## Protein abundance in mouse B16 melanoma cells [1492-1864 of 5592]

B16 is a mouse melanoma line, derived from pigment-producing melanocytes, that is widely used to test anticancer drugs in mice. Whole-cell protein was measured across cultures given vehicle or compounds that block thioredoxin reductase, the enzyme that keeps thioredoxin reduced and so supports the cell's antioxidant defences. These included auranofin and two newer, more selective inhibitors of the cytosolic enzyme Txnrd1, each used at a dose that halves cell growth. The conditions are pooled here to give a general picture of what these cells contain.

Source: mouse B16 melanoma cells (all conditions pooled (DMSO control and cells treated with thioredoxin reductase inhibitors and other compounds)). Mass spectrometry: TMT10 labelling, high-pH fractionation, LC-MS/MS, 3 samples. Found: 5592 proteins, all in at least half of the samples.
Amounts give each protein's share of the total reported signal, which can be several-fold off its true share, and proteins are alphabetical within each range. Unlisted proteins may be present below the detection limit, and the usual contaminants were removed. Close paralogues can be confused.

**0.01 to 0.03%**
Aak1 (AP2-associated protein kinase 1); Abhd12 (Lysophosphatidylserine lipase ABHD12); Abi1 (Abl interactor 1); Acaa1a/Acaa1b (3-ketoacyl-CoA thiolase A, peroxisomal); Acad11 (Acyl-CoA dehydrogenase family member 11); Acad8 (Isobutyryl-CoA dehydrogenase, mitochondrial); Acadsb (Short/branched chain specific acyl-CoA dehydrogenase, mitochondrial); Actc1/Acta1/Acta2/… (Actin, alpha cardiac muscle 1); Ahcyl1 (S-adenosylhomocysteine hydrolase-like protein 1); Aimp2 (Aminoacyl tRNA synthase complex-interacting multifunctional protein 2); Akap9 (A-kinase anchor protein 9).
Akr7a2 (Aflatoxin B1 aldehyde reductase member 2); Aldh4a1 (Delta-1-pyrroline-5-carboxylate dehydrogenase, mitochondrial); Amacr (Alpha-methylacyl-CoA racemase); Anapc1 (Anaphase-promoting complex subunit 1); Ano10 (Anoctamin-10); Anp32e (Acidic leucine-rich nuclear phosphoprotein 32 family member E); Apex1 (DNA repair nuclease/redox regulator APEX1); Apmap (Adipocyte plasma membrane-associated protein); Aprt (Adenine phosphoribosyltransferase); Arfgap1 (ADP-ribosylation factor GTPase-activating protein 1); Arhgef11 (Rho guanine nucleotide exchange factor 11).
Arl3 (ADP-ribosylation factor-like protein 3); Arl6 (ADP-ribosylation factor-like protein 6); Arpc4 (Actin-related protein 2/3 complex subunit 4); Arpc5 (Actin-related protein 2/3 complex subunit 5); Aspscr1 (Tether containing UBX domain for GLUT4); Atad1 (Outer mitochondrial transmembrane helix translocase); Atl3 (Atlastin-3); Atp5f1e (ATP synthase F(1) complex subunit epsilon, mitochondrial); Atxn2 (Ataxin-2); Avl9 (Late secretory pathway protein AVL9 homolog); Babam1 (BRISC and BRCA1-A complex member 1).
Bag2 (BAG family molecular chaperone regulator 2); Bag3 (BAG family molecular chaperone regulator 3); Bcat2 (Branched-chain-amino-acid aminotransferase, mitochondrial); Bicd2 (Protein bicaudal D homolog 2); Bod1l (Biorientation of chromosomes in cell division protein 1-like 1); Bpnt2 (Golgi-resident adenosine 3',5'-bisphosphate 3'-phosphatase); Ca6 (Carbonic anhydrase 6); Calm3/Calm2/Calm1 (Calmodulin-3); Capza2 (F-actin-capping protein subunit alpha-2); Cast (Calpastatin); Cc2d1b (Coiled-coil and C2 domain-containing protein 1B).
Ccdc22 (Coiled-coil domain-containing protein 22); Ccdc25 (Coiled-coil domain-containing protein 25); Cd63 (CD63 antigen); Cdc16 (Cell division cycle protein 16 homolog); Cdk1 (Cyclin-dependent kinase 1); Cdk5 (Cyclin-dependent kinase 5); Cfdp1 (Craniofacial development protein 1); Chmp3 (Charged multivesicular body protein 3); Ciapin1 (Anamorsin); Clip2 (CAP-Gly domain-containing linker protein 2); Clptm1 (Putative lipid scramblase CLPTM1).
Cltb (Clathrin light chain B); Clybl (Citramalyl-CoA lyase, mitochondrial); Cmpk1 (UMP-CMP kinase); Cnpy2 (Protein canopy homolog 2); Coa7 (Cytochrome c oxidase assembly factor 7); Cog4 (Conserved oligomeric Golgi complex subunit 4); Cog5 (Conserved oligomeric Golgi complex subunit 5); Cog7 (Conserved oligomeric Golgi complex subunit 7); Comt (Catechol O-methyltransferase); Cops6 (COP9 signalosome complex subunit 6); Cops7a (COP9 signalosome complex subunit 7a).
Coro1b (Coronin-1B); Cox6c (Cytochrome c oxidase subunit 6C); Crnkl1 (Crooked neck-like protein 1); Cryz (Quinone oxidoreductase); Csad (Cysteine sulfinic acid decarboxylase); Csnk2b (Casein kinase II subunit beta); Cstb (Cystatin-B); Cstf2t (Cleavage stimulation factor subunit 2 tau variant); Ctnnbl1 (Beta-catenin-like protein 1); Ctsa (Lysosomal protective protein); Ctsl (Procathepsin L).
Cyc1 (Cytochrome c1, heme protein, mitochondrial); Cyp20a1 (Cytochrome P450 20A1); Dazap1 (DAZ-associated protein 1); Dctn3 (Dynactin subunit 3); Dcun1d1 (DCN1-like protein 1); Dhrs7b (Dehydrogenase/reductase SDR family member 7B); Dhx8 (ATP-dependent RNA helicase DHX8); Dis3l2 (DIS3-like exonuclease 2); Dnajb12 (DnaJ homolog subfamily B member 12); Dnajc8 (DnaJ homolog subfamily C member 8); Dnajc9 (DnaJ homolog subfamily C member 9).
Dut (Deoxyuridine 5'-triphosphate nucleotidohydrolase); Dync1li2 (Cytoplasmic dynein 1 light intermediate chain 2); Ebna1bp2 (Probable rRNA-processing protein EBP2); Ech1 (Delta(3,5)-Delta(2,4)-dienoyl-CoA isomerase, mitochondrial); Eci1 (Enoyl-CoA delta isomerase 1, mitochondrial); Eed (Polycomb protein EED); Eef1e1 (Eukaryotic translation elongation factor 1 epsilon-1); Efl1 (Elongation factor-like GTPase 1); Ehd3 (EH domain-containing protein 3); Eif2b1 (Translation initiation factor eIF2B subunit alpha); Eif4e (Eukaryotic translation initiation factor 4E).
Elob (Elongin-B); Eloc (Elongin-C); Emc2 (ER membrane protein complex subunit 2); Ercc6l (DNA excision repair protein ERCC-6-like); Exoc3 (Exocyst complex component 3); Exoc5 (Exocyst complex component 5); Faf2 (FAS-associated factor 2); Far1 (Fatty acyl-CoA reductase 1); Fbl (rRNA 2'-O-methyltransferase fibrillarin); Fkbp15 (FK506-binding protein 15); Fkbp8 (Peptidyl-prolyl cis-trans isomerase FKBP8).
Fndc3a (Fibronectin type-III domain-containing protein 3A); Fth1 (Ferritin heavy chain); Fuca2 (Plasma alpha-L-fucosidase); Galk2 (N-acetylgalactosamine kinase); Galm (Galactose mutarotase); Gatad2a (Transcriptional repressor p66 alpha); Gga1 (ADP-ribosylation factor-binding protein GGA1); Gga2 (ADP-ribosylation factor-binding protein GGA2); Glul (Glutamine synthetase); Glyr1 (Cytokine-like nuclear factor N-PAC); Gna11 (Guanine nucleotide-binding protein subunit alpha-11).
Gna13 (Guanine nucleotide-binding protein subunit alpha-13); Gnl1 (Guanine nucleotide-binding protein-like 1); Gopc (Golgi-associated PDZ and coiled-coil motif-containing protein); Gorasp2 (Golgi reassembly-stacking protein 2); Grb2 (Growth factor receptor-bound protein 2); Gsk3b (Glycogen synthase kinase-3 beta); Gsta4 (Glutathione S-transferase A4); Gtpbp1 (GTP-binding protein 1); Guk1 (Guanylate kinase); Gys1 (Glycogen [starch] synthase, muscle); H2ax (Histone H2AX).
H6pd (GDH/6PGL endoplasmic bifunctional protein); Hbs1l (HBS1-like protein); Hdac1 (Histone deacetylase 1); Hdgfl2 (Hepatoma-derived growth factor-related protein 2); Heatr3 (HEAT repeat-containing protein 3); Hexb (Beta-hexosaminidase subunit beta); Hibadh (3-hydroxyisobutyrate dehydrogenase, mitochondrial); Hint1 (Adenosine 5'-monophosphoramidase HINT1); Hip1 (Huntingtin-interacting protein 1); Hm13 (Signal peptide peptidase); Hmox2 (Heme oxygenase 2).
Hook3 (Protein Hook homolog 3); Hsd17b11 (Estradiol 17-beta-dehydrogenase 11); Htatsf1 (17S U2 SnRNP complex component HTATSF1); Htt (Huntingtin); Iah1 (Isoamyl acetate-hydrolyzing esterase 1 homolog); Ifrd1 (Interferon-related developmental regulator 1); Ilkap (Integrin-linked kinase-associated serine/threonine phosphatase 2C); Inppl1 (Phosphatidylinositol 3,4,5-trisphosphate 5-phosphatase 2); Ints1 (Integrator complex subunit 1); Irf3 (Interferon regulatory factor 3); Itga6 (Integrin alpha-6).
Itsn1 (Intersectin-1); Kcnab2 (Voltage-gated potassium channel subunit beta-2); Kdm1a (Lysine-specific histone demethylase 1A); Khdrbs1 (KH domain-containing, RNA-binding, signal transduction-associated protein 1); Kif13b (Kinesin-like protein); Kif21a (Kinesin-like protein KIF21A); Kif21b (Kinesin-like protein KIF21B); Klhdc4 (Kelch domain-containing protein 4); Kpna4 (Karyopherin subunit alpha 4); Lamp2 (Lysosome-associated membrane glycoprotein 2); Lamtor2 (Ragulator complex protein LAMTOR2).
Ldah (Lipid droplet-associated hydrolase); Lims1 (LIM and senescent cell antigen-like-containing domain protein 1); Lipa (Lysosomal acid lipase/cholesteryl ester hydrolase); Lpcat2 (Lysophosphatidylcholine acyltransferase 2); Lrba (Lipopolysaccharide-responsive and beige-like anchor protein); Lsm14a (Protein LSM14 homolog A); Lsm2 (U6 snRNA-associated Sm-like protein LSm2); M6pr (Cation-dependent mannose-6-phosphate receptor); Man2a1 (Alpha-mannosidase 2); Manba (Beta-mannosidase); Map4k4 (non-specific serine/threonine protein kinase).
Mapk3 (Mitogen-activated protein kinase 3); Mark3 (MAP/microtubule affinity-regulating kinase 3); Mbd3 (Methyl-CpG-binding domain protein 3); Mbnl1 (Muscleblind like splicing regulator 1); Metap1 (Methionine aminopeptidase 1); Mms19 (MMS19 nucleotide excision repair protein homolog); Mon2 (Protein MON2 homolog); Mphosph10 (U3 small nucleolar ribonucleoprotein protein MPP10); Mprip (Myosin phosphatase Rho-interacting protein); Mri1 (Methylthioribose-1-phosphate isomerase); Mrpl15 (Large ribosomal subunit protein uL15m).
Mrpl19 (Large ribosomal subunit protein bL19m); Mrpl3 (Large ribosomal subunit protein uL3m); Mrpl37 (Large ribosomal subunit protein mL37); Mrpl39 (Large ribosomal subunit protein mL39); Mrpl41 (Large ribosomal subunit protein mL41); Mrpl47 (Large ribosomal subunit protein uL29m); Mrps23 (Small ribosomal subunit protein mS23); Mrps5 (Small ribosomal subunit protein uS5m); Mrps7 (Small ribosomal subunit protein uS7m); Mt1 (Metallothionein-1); Mtarc2 (Mitochondrial amidoxime reducing component 2).
Mtor (Serine/threonine-protein kinase mTOR); Mtpn (Myotrophin); Mtx1 (Metaxin); Naa50 (N-alpha-acetyltransferase 50); Nae1 (NEDD8-activating enzyme E1 regulatory subunit); Naxe (NAD(P)H-hydrate epimerase); Ncald (Neurocalcin-delta); Nceh1 (Neutral cholesterol ester hydrolase 1); Ncln (BOS complex subunit NCLN); Ncstn (Nicastrin); Ndufa9 (NADH dehydrogenase [ubiquinone] 1 alpha subcomplex subunit 9, mitochondrial).
Ndufs2 (NADH dehydrogenase [ubiquinone] iron-sulfur protein 2, mitochondrial); Ndufv2 (NADH dehydrogenase [ubiquinone] flavoprotein 2, mitochondrial); Necap2 (Adaptin ear-binding coat-associated protein 2); Nedd4l (E3 ubiquitin-protein ligase NEDD4-like); Nek7 (Serine/threonine-protein kinase Nek7); Nf1 (Neurofibromin); Nfkb1 (Nuclear factor NF-kappa-B p105 subunit); Nif3l1 (NIF3-like protein 1); Nit2 (Omega-amidase NIT2); Npc2 (NPC intracellular cholesterol transporter 2); Nt5c3b (7-methylguanosine phosphate-specific 5'-nucleotidase).
Nub1 (NEDD8 ultimate buster 1); Nucb1 (Nucleobindin-1); Nudcd3 (NudC domain-containing protein 3); Nudt16l1 (Tudor-interacting repair regulator protein); Nup35 (Nucleoporin NUP35); Ogfr (Opioid growth factor receptor); Otub1 (Ubiquitin thioesterase OTUB1); Paip1 (Polyadenylate-binding protein-interacting protein 1); Pak1ip1 (p21-activated protein kinase-interacting protein 1); Papss1 (Bifunctional 3'-phosphoadenosine 5'-phosphosulfate synthase 1); Parvb (Beta-parvin).
Pcyox1 (Prenylcysteine oxidase 1); Pdk3 ([Pyruvate dehydrogenase (acetyl-transferring)] kinase isozyme 3, mitochondrial); Pfdn5 (Prefoldin subunit 5); Pfdn6 (Prefoldin subunit 6); Pgls (6-phosphogluconolactonase); Pigs (GPI-anchor transamidase component PIGS); Pigt (GPI-anchor transamidase component PIGT); Pin1 (Peptidyl-prolyl cis-trans isomerase NIMA-interacting 1); Pkn2 (Serine/threonine-protein kinase N2); Plbd2 (Putative phospholipase B-like 2); Plcg1 (1-phosphatidylinositol 4,5-bisphosphate phosphodiesterase gamma-1).
Plod2 (Procollagen-lysine,2-oxoglutarate 5-dioxygenase 2); Plrg1 (Pleiotropic regulator 1); Pnkp (Bifunctional polynucleotide phosphatase/kinase); Pofut2 (GDP-fucose protein O-fucosyltransferase 2); Pop1 (Processing of precursor 1, ribonuclease P/MRP family, (S. cerevisiae)); Ppfibp1 (Liprin-beta-1); Prdx4 (Peroxiredoxin-4); Prdx5 (Peroxiredoxin-5, mitochondrial); Prkacb (cAMP-dependent protein kinase catalytic subunit beta); Prpf19 (Pre-mRNA-processing factor 19); Prpf3 (U4/U6 small nuclear ribonucleoprotein Prp3).
Prpf38a (Pre-mRNA-splicing factor 38A); Prps1 (Ribose-phosphate pyrophosphokinase 1); Prpsap2 (Phosphoribosyl pyrophosphate synthase-associated protein 2); Prrc2b (Proline-rich coiled-coil 2B); Psmb4 (Proteasome subunit beta type-4); Psmb6 (Proteasome subunit beta type-6); Psmg2 (Proteasome assembly chaperone 2); Psph (Phosphoserine phosphatase); Ptma (Prothymosin alpha); Ptpn1 (Tyrosine-protein phosphatase non-receptor type 1); Ptpn6 (Tyrosine-protein phosphatase non-receptor type 6).
Pum3 (Pumilio homolog 3); Qdpr (Dihydropteridine reductase); Qki (KH domain-containing RNA-binding protein QKI); Rab12 (Ras-related protein Rab-12); Rab34 (Ras-related protein Rab-34); Rab35 (Ras-related protein Rab-35); Rab38 (Ras-related protein Rab-38); Rab5c (Ras-related protein Rab-5C); Rac1/Rac2 (Ras-related C3 botulinum toxin substrate 1); Rae1 (mRNA export factor); Rbm12 (RNA-binding protein 12).
Rbm17 (Splicing factor 45); Rbm22 (Pre-mRNA-splicing factor RBM22); Rbm8a (RNA-binding protein 8A); Rcc1 (Regulator of chromosome condensation); Rfc2 (Replication factor C subunit 2); Rfc3 (Replication factor C subunit 3); Rfc5 (Replication factor C subunit 5); Rif1 (Telomere-associated protein RIF1); Rpl22 (Large ribosomal subunit protein eL22); Rpl27a (Large ribosomal subunit protein uL15); Rpl35 (Large ribosomal subunit protein uL29).
Rps15 (Small ribosomal subunit protein uS19); Rrs1 (Ribosome biogenesis regulatory protein homolog); Rsu1 (Ras suppressor protein 1); Rtkn (Rhotekin); Sar1a (Small COPII coat GTPase SAR1A); Scyl2 (SCY1-like protein 2); Sdf2l1 (Stromal cell-derived factor 2-like protein 1); Sf3a2 (Splicing factor 3A subunit 2); Sfxn1 (Sideroflexin-1); Shmt1 (Serine hydroxymethyltransferase, cytosolic); Slc25a10 (Mitochondrial dicarboxylate carrier).
Slc25a20 (Mitochondrial carnitine/acylcarnitine carrier protein); Slc27a4 (Long-chain fatty acid transport protein 4); Smarcc2 (SWI/SNF complex subunit SMARCC2); Smarce1 (SWI/SNF-related matrix-associated actin-dependent regulator of chromatin subfamily E member 1); Snap47 (Synaptosomal-associated protein 47); Snx27 (Sorting nexin-27); Sod2 (Superoxide dismutase [Mn], mitochondrial); Spcs2 (Signal peptidase complex subunit 2); Sqstm1 (Sequestosome-1); Srp14 (Signal recognition particle 14 kDa protein); Srsf2 (Serine/arginine-rich splicing factor 2).
Srsf5 (Serine/arginine-rich splicing factor 5); Srsf9 (Serine/arginine-rich splicing factor 9); Ssbp1 (Single-stranded DNA-binding protein, mitochondrial); St3gal6 (Type 2 lactosamine alpha-2,3-sialyltransferase); Stam (Signal transducing adapter molecule 1); Stim1 (Stromal interaction molecule 1); Stxbp2 (Syntaxin-binding protein 2); Stxbp3 (Syntaxin-binding protein 3); Syt4 (Synaptotagmin-4); Taok1 (Serine/threonine-protein kinase TAO1); Tbc1d15 (TBC1 domain family member 15).
Tbl3 (Transducin beta-like protein 3); Tcirg1 (V-type proton ATPase subunit a); Tfg (TFG protein); Tfip11 (Tuftelin-interacting protein 11); Tgoln1/Tgoln2 (Trans-Golgi network integral membrane protein 1); Tial1 (Nucleolysin TIAR); Timm13 (Mitochondrial import inner membrane translocase subunit Tim13); Timm50 (Mitochondrial import inner membrane translocase subunit TIM50); Tmed4 (Transmembrane emp24 domain-containing protein 4); Tmem87a (Transmembrane protein 87A); Tmx1 (Thioredoxin-related transmembrane protein 1).
Tmx2 (Thioredoxin-related transmembrane protein 2); Tnpo2 (Transportin-2); Tpd52 (Tumor protein D52); Tpm3-rs7 (Tropomyosin 3, related sequence 7); Trim32 (E3 ubiquitin-protein ligase TRIM32); Trio (Triple functional domain protein); Tsg101 (Tumor susceptibility gene 101 protein); Tsn (Translin); Tubb6 (Tubulin beta-6 chain); Tubgcp2 (Gamma-tubulin complex component 2); Txlna (Alpha-taxilin).
U2af1 (Splicing factor U2AF 35 kDa subunit); Ubap2 (Ubiquitin-associated protein 2); Ube2k (Ubiquitin-conjugating enzyme E2 K); Ube2n (Ubiquitin-conjugating enzyme E2 N); Ube2v2 (Ubiquitin-conjugating enzyme E2 variant 2); Ube2z (Ubiquitin-conjugating enzyme E2 Z); Ube3c (Ubiquitin-protein ligase E3C); Ublcp1 (Ubiquitin-like domain-containing CTD phosphatase 1); Ufd1 (Ubiquitin recognition factor in ER-associated degradation protein 1); Upf2 (Regulator of nonsense transcripts 2); Uqcrq (Cytochrome b-c1 complex subunit 8).
Usp24 (Ubiquitin carboxyl-terminal hydrolase 24); Utp14a (U3 small nucleolar RNA-associated protein 14 homolog A); Utp20 (Small subunit processome component 20 homolog); Vasp (Vasodilator-stimulated phosphoprotein); Vps33b (Vacuolar protein sorting-associated protein 33B); Vps45 (Vacuolar protein sorting-associated protein 45); Vps4b (Vacuolar protein sorting-associated protein 4B); Wapl (Wings apart-like protein homolog); Washc1 (WASH complex subunit 1); Wasl (Actin nucleation-promoting factor WASL); Wdr26 (WD repeat-containing protein 26).
Wdr43 (WD repeat-containing protein 43); Wdr5 (WD repeat-containing protein 5); Wdr6 (tRNA (34-2'-O)-methyltransferase regulator WDR6); Wdr75 (WD repeat-containing protein 75); Wls (Protein wntless homolog); Ywhab (14-3-3 protein beta/alpha); Zmpste24 (CAAX prenyl protease 1 homolog); Znf326 (DBIRD complex subunit ZNF326); Zpr1 (Zinc finger protein ZPR1); Zranb2 (Zinc finger Ran-binding domain-containing protein 2).